# PF3D7_0629600 – RNA-binding protein, putative in Plasmodium falciparum [C6KTD1]

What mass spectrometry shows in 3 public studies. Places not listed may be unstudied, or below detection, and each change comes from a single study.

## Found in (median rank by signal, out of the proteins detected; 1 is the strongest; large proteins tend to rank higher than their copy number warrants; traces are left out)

- gametocytes	#2200 of 4300 (1 study)
- cultured cells	#2200 of 3800 (2 studies, 2100 to 2200)
- asexual blood stage (Plasmodium falciparum with Homo sapiens)	#3700 of 5900 (1 study)

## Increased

- GID2 knockout vs wild type — Plasmodium falciparum parasites in cultured human red blood cells, whole cell lysate — 2.4× (n=5)